Mus musculus Ift56 Intraflagellar transport protein 56

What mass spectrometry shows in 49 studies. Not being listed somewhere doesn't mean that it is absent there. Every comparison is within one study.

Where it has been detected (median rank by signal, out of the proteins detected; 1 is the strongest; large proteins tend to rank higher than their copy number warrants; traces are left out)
* round spermatids — rank 1100 of 6100 (2 studies, 970 to 1300)
* mIMCD3 cells — rank 1400 of 5400 (1 study)
* forearm bone — rank 1600 of 6400 (1 study)
* femur — rank 1600 of 6200 (1 study)
* pelvis — rank 1600 of 6100 (1 study)
* ovary — rank 2100 of 7900 (1 study)
* testis — rank 1800 of 5500 (6 studies, 1100 to 4900)
* hepatoma cells — rank 2900 of 8600 (1 study)
* C2C12 cells — rank 2700 of 7200 (1 study)
* calvaria — rank 2200 of 4600 (1 study)
* primary neurons — rank 3200 of 9200 (1 study)
* glomeruli — rank 3600 of 9700 (1 study)
* alveolar type 2 cells — rank 2400 of 3700 (1 study)
* mini-oocytes — rank 3200 of 6000 (1 study)
* forebrain — rank 3600 of 7600 (1 study)
* astrocytes — rank 3600 of 6800 (2 studies, 3500 to 3600)
* pancreatic islets — rank 4000 of 8500 (2 studies, 2300 to 5700)
* cortical astrocytes — rank 3600 of 6500 (1 study)
* iKras PDAC cells — rank 3300 of 5100 (1 study)
* embryonic stem cells — rank 3600 of 5700 (5 studies, 2800 to 4800)
* kidney — rank 4200 of 7800 (4 studies, 3300 to 7200)
* brain — rank 4300 of 7700 (4 studies, 3000 to 5100)
* retina — rank 4200 of 7300 (1 study)
* embryo head — rank 4300 of 7400 (1 study)
* spermatocytes — rank 4200 of 7000 (1 study)
* brain endothelial cells — rank 4400 of 7200 (1 study)
* lung — rank 4900 of 8400 (5 studies, 3500 to 6200)
* spermatogonia — rank 4900 of 7300 (1 study)
* hippocampus — rank 5000 of 7300 (1 study)
* anterior presomitic mesoderm — rank 5100 of 7500 (1 study)
* posterior presomitic mesoderm — rank 5100 of 7400 (1 study)
* embryonic fibroblasts — rank 5500 of 8200 (3 studies, 2900 to 5800)
* striatum — rank 5800 of 8800 (1 study)

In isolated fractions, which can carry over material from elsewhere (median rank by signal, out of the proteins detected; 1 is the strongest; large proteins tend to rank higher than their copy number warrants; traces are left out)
* C2C12 cells, nucleus — rank 1100 of 5800 (1 study)

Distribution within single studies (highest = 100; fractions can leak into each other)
* morula 100, 4-cell embryo 72, late 2-cell embryo 42, late 1-cell embryo 19

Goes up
* mouse MH22a hepatoma cells | tirapazamine-resistant subline (kept in 5 µM tirapazamine) vs parental line | 1.4x (n=3)
* sorted male germ cells from mouse testis | zygotene vs leptotene spermatocytes | 2.4x (n=3)
* sorted male germ cells from mouse testis | early pachytene vs zygotene spermatocytes | 1.8x (n=3)

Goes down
* medium conditioned for 24 h by gonadal white adipose tissue adipocytes from high-fat-diet-fed mice | medium from Atg7 knockout adipocytes vs medium from wild type adipocytes, both on high-fat diet | 3x (n=4)
* testis of six-week-old male C57 mice | NHWD870 (4 mg/kg, 3 weeks) vs untreated | 1.5x (n=3)